**Proteins in tentacles of the sea anemone Bunodosoma cavernatum kept at constant 28 °C**

Bunodosoma cavernatum is a Gulf of Mexico sea anemone whose tentacles carry stinging cells (nematocysts) that deliver peptide toxins. These control animals were kept at a constant 28 °C throughout the experiment, without a heat-stress step. Tentacle biopsies were extracted in a salt buffer and analysed by shotgun mass spectrometry. Proteins were identified against sequences from other sea anemones, so many names come from homologs in related species.

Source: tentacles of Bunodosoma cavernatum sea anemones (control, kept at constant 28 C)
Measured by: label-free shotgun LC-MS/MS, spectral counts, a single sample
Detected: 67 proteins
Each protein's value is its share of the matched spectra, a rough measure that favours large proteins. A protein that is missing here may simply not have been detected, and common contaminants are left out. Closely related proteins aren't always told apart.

LOC116305986 (Actin, cytoplasmic-like) from Actinia tenebrosa: 15%; LOC116302485 (Major antigen-like) from Actinia tenebrosa: 11%; NaTx (Sodium channel toxin protein) from Anemonia sulcata: 7.3%; CuZnSODb (Superoxide dismutase) from Anemonia viridis: 3.5%; LOC116288771 (Fructose-bisphosphate aldolase) from Actinia tenebrosa: 3.1%; LOC116305872 (Filamin-A-like) from Actinia tenebrosa: 2.9%; LOC116300251 (Gelsolin-like protein 1) from Actinia tenebrosa: 2.6%; LOC116286477 (ZP domain-containing protein-like) from Actinia tenebrosa: 2.6%; A0A913XAC8 (Actin) from Exaiptasia diaphana: 2.2%; LOC116294151 (Elongation factor 1-alpha) from Actinia tenebrosa: 2.2%; LOC116295368 (Protein disulfide-isomerase) from Actinia tenebrosa: 2%; LOC116298974 (Microtubule-associated protein futsch-like) from Actinia tenebrosa: 1.8%; P86461 (Toxin Bcg III 31.16) from Bunodosoma cavernatum: 1.6%.
LOC116292858 (Failed axon connections homolog) from Actinia tenebrosa: 1.5%; LOC116290923 (thioredoxin-dependent peroxiredoxin) from Actinia tenebrosa: 1.5%; LOC116301744 (ZP domain-containing protein-like) from Actinia tenebrosa: 1.5%; LOC116297526 (phosphopyruvate hydratase) from Actinia tenebrosa: 1.3%; A0A913Y8A7 (Actin) from Exaiptasia diaphana: 1.2%; Q2VFP3 (Blue chromoprotein aeCP597) from Actinia equina: 1.2%; LOC116303629 (Tropomyosin-like) from Actinia tenebrosa: 1.1%; C0HJC4 (Kappa-actitoxin-Bcs4a) from Bunodosoma cavernatum: 1.1%; LOC116288647 (Heat shock cognate 71 kDa protein) from Actinia tenebrosa: 1%; A0A913YF21 (EF-hand domain-containing protein) from Exaiptasia diaphana: 1%; LOC116306176 (Uncharacterized protein LOC116306176) from Actinia tenebrosa: 0.9%; LOC116305714 (Cathepsin L1-like) from Actinia tenebrosa: 0.9%; A0A913WT73 (Fructose-bisphosphate aldolase) from Exaiptasia diaphana: 0.9%.
LOC116309061 (Calmodulin-like protein 12) from Actinia tenebrosa: 0.9%; LOC116287940 (Beta-hexosaminidase) from Actinia tenebrosa: 0.9%; LOC116307343 (Calreticulin) from Actinia tenebrosa: 0.9%; NEMVEDRAFT_v1g210933 (Actin) from Nematostella vectensis: 0.9%; P84919 (U-actitoxin-Bcs2a) from Bunodosoma cavernatum: 0.78%; LOC116299823 (Counting factor 60-like) from Actinia tenebrosa: 0.78%; LOC116296968 (Nucleoside diphosphate kinase) from Actinia tenebrosa: 0.78%; NEMVEDRAFT_v1g195315 (Heat shock protein 70) from Nematostella vectensis: 0.78%; NEMVEDRAFT_v1g169611 (Actin) from Nematostella vectensis: 0.78%; C7SP37 (Glyceraldehyde 3-phosphate dehydrogenase) from Anemonia sulcata: 0.78%; LOC116286467 (14-3-3-like protein 2) from Actinia tenebrosa: 0.78%; LOC116294288 (Uncharacterized protein LOC116294288) from Actinia tenebrosa: 0.67%; LOC116297541 (Uncharacterized protein LOC116297541) from Actinia tenebrosa: 0.67%.
LOC116306377 (Cysteine and glycine-rich protein 1-like) from Actinia tenebrosa: 0.67%; LOC116296656 (Uncharacterized protein LOC116296656) from Actinia tenebrosa: 0.67%; NEMVEDRAFT_v1g161196 (Transgelin) from Nematostella vectensis: 0.67%; LOC116289407 (Histone H4) from Actinia tenebrosa: 0.67%; P86468 (Toxin Bcs III 15.09) from Bunodosoma cavernatum: 0.67%; NEMVEDRAFT_v1g202466 (Tubulin alpha chain) from Nematostella vectensis: 0.67%; NEMVEDRAFT_v1g118540 (Protein disulfide-isomerase) from Nematostella vectensis: 0.67%; LOC116299520 (Myosin heavy chain, striated muscle-like isoform X2) from Actinia tenebrosa: 0.56%; LOC116307316 (Cytosolic non-specific dipeptidase-like isoform X1) from Actinia tenebrosa: 0.56%; LOC116303169 (Radixin-like) from Actinia tenebrosa: 0.56%; LOC116295432 (EGF and laminin G domain-containing protein-like) from Actinia tenebrosa: 0.56%; LOC116289167 (Aldehyde dehydrogenase, mitochondrial-like) from Actinia tenebrosa: 0.56%; LOC116286781 (Myotrophin-like) from Actinia tenebrosa: 0.56%.
LOC116303497 (Tubulin beta chain) from Actinia tenebrosa: 0.56%; LOC116298213 (Endoplasmic reticulum chaperone BiP-like) from Actinia tenebrosa: 0.45%; NEMVEDRAFT_v1g181611 (Rab7) from Nematostella vectensis: 0.45%; LOC116309075 (Vicilin-like seed storage protein At2g18540 isoform X2) from Actinia tenebrosa: 0.45%; LOC116305101 (ATP synthase subunit beta) from Actinia tenebrosa: 0.45%; LOC116290246 (Transgelin-3-like) from Actinia tenebrosa: 0.45%; NEMVEDRAFT_v1g242065 (Uncharacterized protein) from Nematostella vectensis: 0.34%; LOC116291164 (Protein D2-like) from Actinia tenebrosa: 0.34%; LOC116301791 (ADP-ribosylation factor) from Actinia tenebrosa: 0.34%; LOC116302420 (Aminopeptidase W07G4.4) from Actinia tenebrosa: 0.34%; LOC116304834 (Peroxiredoxin-6-like) from Actinia tenebrosa: 0.34%; LOC116306804 (Tropomyosin-1-like) from Actinia tenebrosa: 0.34%; A0A913XBH5 (Uncharacterized protein) from Exaiptasia diaphana: 0.34%.
A0EJ86 (Catalase) from Anemonia viridis: 0.34%; A0A913X8F3 (Protein disulfide-isomerase) from Exaiptasia diaphana: 0.34%.

Venom peptides stand out, led by a sodium channel toxin, with toxin Bcg III 31.16, the potassium-channel blocker kappa-actitoxin-Bcs4a and U-actitoxin-Bcs2a further down. These fit the tentacles' role in prey capture and defence. Actin and actin-binding proteins such as filamin, gelsolin and tropomyosin are also abundant, in line with the contractile tissue of the tentacles. Values are shares of the sample's spectral counts, so they show relative rather than absolute amounts.